== Csnk1d Casein kinase I isoform delta in Rattus norvegicus ==

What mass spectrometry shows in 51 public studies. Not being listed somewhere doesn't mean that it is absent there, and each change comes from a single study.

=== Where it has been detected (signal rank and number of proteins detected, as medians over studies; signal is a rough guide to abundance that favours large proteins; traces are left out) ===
cerebellum molecular layer  rank 1100 of 5100 (1 study)
spermatids  rank 1100 of 4200 (1 study)
cerebellar white matter  rank 1400 of 4900 (1 study)
prostate  rank 1300 of 3900 (1 study)
INS-1E cells  rank 2100 of 10000 (1 study)
hippocampus  rank 1800 of 6800 (4 studies, 1700 to 2900)
cultured neuronal cells  rank 1800 of 6300 (1 study)
spermatocytes  rank 1600 of 4300 (1 study)
spinal cord  rank 1800 of 5500 (4 studies, 860 to 3200)
NR8383 macrophages  rank 880 of 1300 (1 study)
medial amygdala  rank 1700 of 4500 (1 study)
frontal cortex  rank 1800 of 4800 (1 study)
heart  rank 2100 of 5500 (2 studies, 1900 to 2400)
brain  rank 1700 of 3200 (5 studies, 1400 to 1900)
cardiomyocytes  rank 2200 of 5500 (1 study)
Sertoli cells  rank 2100 of 4400 (1 study)
glomerulus  rank 2500 of 6200 (1 study)
heart primordium  rank 2700 of 7200 (1 study)
lateral septum  rank 2000 of 3800 (1 study)
medial prefrontal cortex  rank 2200 of 4500 (1 study)
neurointermediate lobe of pituitary  rank 3000 of 7800 (1 study)
nucleus accumbens  rank 2600 of 5900 (2 studies, 1100 to 4100)
testis  rank 1800 of 2900 (3 studies, 1800 to 2400)
INS-1 832/13 cells  rank 1900 of 3200 (1 study)
primitive heart tube  rank 3000 of 7100 (1 study)
atrial cardiomyocytes  rank 2300 of 4400 (1 study)
bone marrow mesenchymal stromal cells  rank 3000 of 7300 (1 study)
neocortex  rank 2000 of 3300 (1 study)
oligodendrocyte precursor cells  rank 2100 of 3400 (1 study)
kidney tubules  rank 2800 of 5900 (1 study)
astrocytes  rank 2300 of 3700 (1 study)
trigeminal ganglion  rank 2700 of 4800 (1 study)
submandibular gland  rank 2900 of 4700 (1 study)
kidney  rank 3600 of 7300 (3 studies, 2800 to 4500)
lung  rank 3800 of 7600 (2 studies, 2700 to 4900)
liver  rank 2800 of 4100 (3 studies, 2200 to 3300)
INS-1 cells  rank 3400 of 5000 (1 study)
NR8383 cells  rank 3700 of 6000 (1 study)

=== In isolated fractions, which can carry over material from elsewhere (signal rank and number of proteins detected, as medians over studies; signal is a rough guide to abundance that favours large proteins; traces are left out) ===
brain, synaptic vesicles  rank 610 of 3200 (1 study)
INS-1E cells, nucleus  rank 1400 of 9300 (1 study)
INS-1E cells, membranes  rank 1500 of 9300 (1 study)
INS-1E cells, cytoplasm  rank 1900 of 6800 (1 study)

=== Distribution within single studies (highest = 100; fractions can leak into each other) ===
fractions of INS-1E cells: nucleus 100, membranes 64, cytoplasm 52, whole 45

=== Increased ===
left ventricular myocardium of adult male Sprague-Dawley rats; 4 h after 13.5 min ischemia-reperfusion vs early time point, without preconditioning: 1.4x (n=8)

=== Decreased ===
rat RCS chondrosarcoma cells; Torin1 vs untreated, wild type: 1.5x (n=4)

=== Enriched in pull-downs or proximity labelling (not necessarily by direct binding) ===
RFP-Trap pull-downs from neonatal rat ventricular myocytes; PDE2A2-mCherry pull-down vs mCherry alone: quantified only in PDE2A2 bait (n=3)
RFP-Trap pull-downs from neonatal rat ventricular myocytes; PDE3A2-mCherry pull-down vs mCherry alone: quantified only in PDE3A2 bait (n=3)

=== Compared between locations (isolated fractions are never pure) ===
Rattus norvegicus brain; synaptic vesicle fraction vs synaptosome fraction: 3.3x higher (n=3)
Rattus norvegicus INS-1E cells; nucleus vs total lysate: 2.1x higher (n=3)

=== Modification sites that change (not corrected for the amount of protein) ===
S328 phosphorylation (Q06486): differentiated rat L6 myotubes; AICAR and A-769662 vs untreated: 2x higher (n=3)
S328 phosphorylation (Q06486): differentiated rat L6 myotubes; hyperosmotic stress vs untreated: 1.6x lower (n=3)
S331 phosphorylation (Q06486): differentiated rat L6 myotubes; hyperosmotic stress vs untreated: 1.6x lower (n=3)
S382 phosphorylation (Q06486): differentiated rat L6 myotubes; hyperosmotic stress vs untreated: 1.9x lower (n=3)
S384 phosphorylation (Q06486): differentiated rat L6 myotubes; aripiprazole vs untreated: 1.8x higher (n=4)
S384 phosphorylation (Q06486): differentiated rat L6 myotubes; AICAR and A-769662 vs untreated: 2.6x higher (n=3)
S384 phosphorylation (Q06486): differentiated rat L6 myotubes; hyperosmotic stress vs untreated: 2.1x lower (n=3)